== Equus caballus PCNP, PEST proteolytic signal containing nuclear protein ==

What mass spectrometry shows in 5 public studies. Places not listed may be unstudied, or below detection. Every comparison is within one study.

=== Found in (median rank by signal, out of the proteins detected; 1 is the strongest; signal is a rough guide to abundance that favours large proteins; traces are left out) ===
• endometrium; rank 850 of 2000 (1 study)
• deep digital flexor tendon; rank 1500 of 3900 (1 study)
• superficial digital flexor tendon; rank 1800 of 4600 (1 study)
• common digital extensor tendon; rank 1800 of 3800 (1 study)
• right ventricle; rank 2000 of 4600 (1 study)
• left atrium; rank 2000 of 3800 (2 studies, 1900 to 2000)
• right atrium; rank 2000 of 3900 (2 studies, 1800 to 2200)
• left ventricle; rank 2100 of 3600 (2 studies, 1800 to 2300)
• myofibroblasts; rank 2000 of 3200 (1 study)